# Mus musculus Spata13, Spermatogenesis-associated protein 13

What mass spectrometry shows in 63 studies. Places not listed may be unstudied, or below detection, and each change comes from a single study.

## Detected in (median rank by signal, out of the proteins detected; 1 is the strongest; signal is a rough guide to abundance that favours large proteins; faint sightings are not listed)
• abscess interface (Mus musculus with Staphylococcus aureus)  rank 630 of 2200 (1 study)
• kidney abscess (Mus musculus with Staphylococcus aureus)  rank 820 of 2100 (1 study)
• cultured microglia  rank 2600 of 7000 (1 study)
• dentate gyrus  rank 2100 of 4700 (1 study)
• glomeruli  rank 3100 of 9700 (1 study)
• spleen  rank 3000 of 8100 (3 studies, 2300 to 5600)
• natural killer cells  rank 2500 of 4600 (1 study)
• microglia  rank 2900 of 6300 (7 studies, 1900 to 6500)
• hippocampal neurons  rank 3400 of 8000 (1 study)
• spinal cord macrophages  rank 3500 of 8400 (1 study)
• lung neutrophils  rank 2600 of 4200 (1 study)
• podocytes  rank 2400 of 3500 (1 study)
• activated CD4+ T cells  rank 2800 of 4800 (1 study)
• neural stem cells  rank 3200 of 6200 (2 studies, 1500 to 5000)
• naive CD4+ T cells  rank 2600 of 3800 (1 study)
• neocortex  rank 3100 of 5100 (1 study)
• CD4+ T cells  rank 3800 of 7400 (2 studies, 3000 to 4500)
• cortical GFP-negative cells  rank 3000 of 4700 (1 study)
• Th17 cells  rank 3700 of 6000 (1 study)
• liver  rank 4200 of 7600 (2 studies, 3600 to 4700)
• liver sinusoidal endothelial cells  rank 3900 of 6500 (1 study)
• astrocytes  rank 4100 of 6800 (2 studies, 3700 to 4400)
• kidney glomerulus  rank 4700 of 8800 (1 study)
• glomerulus  rank 4400 of 7400 (2 studies, 4000 to 4700)
• lung  rank 4600 of 7900 (1 study)
• posterior presomitic mesoderm  rank 4600 of 7800 (1 study)
• CD8 T cells  rank 4300 of 6900 (3 studies, 4300 to 4600)
• blood myeloid cells  rank 4100 of 6000 (1 study)
• dorsal root ganglion  rank 5000 of 8800 (2 studies, 4700 to 5200)
• colon epithelial cells  rank 4700 of 7700 (1 study)
• γδT17 cells  rank 4200 of 6100 (1 study)
• kidney  rank 4500 of 6800 (1 study)
• anterior presomitic mesoderm  rank 4900 of 7800 (1 study)
• striatum  rank 5100 of 8300 (2 studies, 5000 to 5100)
• lymph node T cells  rank 4700 of 7000 (1 study)
• B cells  rank 4700 of 7200 (2 studies, 4300 to 5200)
• brain  rank 5500 of 8900 (2 studies, 5400 to 5600)
• thymus  rank 5200 of 7900 (2 studies)
• thoracic aorta  rank 5300 of 7900 (1 study)

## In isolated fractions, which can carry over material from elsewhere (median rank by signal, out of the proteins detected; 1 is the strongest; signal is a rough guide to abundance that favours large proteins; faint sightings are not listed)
• cerebral cortex, cytosol  rank 2200 of 8200 (1 study)

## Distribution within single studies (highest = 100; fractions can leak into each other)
• cultured microglia 100, microglia 59, BV-2 cells 2

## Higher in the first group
• TLR9 ligand added vs none, in wild-type B cells stimulated with anti-IgM and anti-CD40, in splenic CD23+ B cells from mice, purified and stimulated in vitro: 2.4× (n=4)
• TLR9 ligand added vs none, in Rock1 knockout B cells stimulated with anti-IgM and anti-CD40, in splenic CD23+ B cells from mice, purified and stimulated in vitro: 2.6× (n=4)
• leukemia with heterozygous mutant IL7R vs control pro/pre-B cells, in sorted CD45-intermediate B220-intermediate IgM-negative pro- and pre-B cell precursors from bone marrow of mice: 4.3× (n=3)
• DSS colitis day 10 vs healthy, in decellularized extracellular matrix of colon from mice: 2.4× (n=5)
• 48 h vs 0 h, in mouse embryonic stem cell-derived gastruloids: quantified only in 48 h (n=3)
• 72 h vs 0 h, in mouse embryonic stem cell-derived gastruloids: quantified only in 72 h (n=3)
• LPS (24 h) vs untreated, in wild type cells, in immortalized adult-derived mouse microglial (IMG) cells: 2.7× (n=3)
• wild-type Citrobacter rodentium infection vs uninfected, in intestinal epithelial cells isolated from the colon of mice: 1.7× (n=2)
• hepatocyte Tsc1 knockout vs wild type, in livers of adult female mice after 24 h fasting: 1.4× (n=4)

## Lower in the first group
• activated vs naive, in primary B cells from mouse lymph nodes: 7.7× (n=3)
• Compound 27 Elovl1 inhibitor (7 days) vs vehicle, in membrane fraction of bone marrow cells from INR leukemic mice co-cultured with bone marrow endothelial cells: 2.5× (n=3)
• CD3/CD28 activation for 24 h vs non-stimulated, empty vector, in primary CD4+ T cells from mice transduced with an empty vector: 1.9× (n=4)
• CD3/CD28 activation for 48 h vs non-stimulated, empty vector, in primary CD4+ T cells from mice transduced with an empty vector: 1.9× (n=4)
• Dot1l knockout vs wild type, in mouse CD8 T cells activated and expanded in culture for 8 days: 1.6× (n=4)
• wild-type C. rodentium-attached cells (6 dpi) vs uninfected, in EpCAM+ colonic epithelial cells sorted from distal colon of C57BL/6 mice: 1.8× (n=3)
• CRM12 C. rodentium-attached cells (6 dpi) vs uninfected, in EpCAM+ colonic epithelial cells sorted from distal colon of C57BL/6 mice: 1.7× (n=3)
• IgE and IL-4 vs untreated, in cultured primary mouse mast cells: 2.5× (n=4)
• IgE and IL-33 vs untreated, in cultured primary mouse mast cells: 1.6× (n=4)
• IL-4 and IL-33 vs untreated, in cultured primary mouse mast cells: 1.9× (n=4)
• IgE, IL-4 and IL-33 vs untreated, in cultured primary mouse mast cells: 1.6× (n=4)
• E15.5 vs E14, in neocortex lysate of CD-1 mice: 1.7× (n=3)

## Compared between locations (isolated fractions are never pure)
• sorted mast cells vs total peritoneal exudate cells, in Mus musculus: 11× higher (n=6)
• exosomes vs parental cell lysate, in Mus musculus T-cell blasts: quantified only in CD4 exosomes (n=3)
• TIS vs parental cell lysate, in Mus musculus T-cell blasts: quantified only in CD8 TIS (n=3)
• exosomes vs parental cell lysate, in Mus musculus T-cell blasts: quantified only in CD8 exosomes (n=3)

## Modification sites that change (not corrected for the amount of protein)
• S226 phosphorylation (UID95472): 0.1 Gy X-rays vs unirradiated, 0.5 h after irradiation, in mouse IB10 embryonic stem cells: 1.6× lower (n=6)
• S226 phosphorylation (UID95472): 1 Gy X-rays vs unirradiated, 4 h after irradiation, in mouse IB10 embryonic stem cells: 1.5× lower (n=6)
• S229 phosphorylation (UID95473): 0.1 Gy X-rays vs unirradiated, 0.5 h after irradiation, in mouse IB10 embryonic stem cells: 1.6× lower (n=6)
• S241 phosphorylation (UID24756): 0.1 Gy X-rays vs unirradiated, 0.5 h after irradiation, in mouse IB10 embryonic stem cells: 2.3× lower (n=6)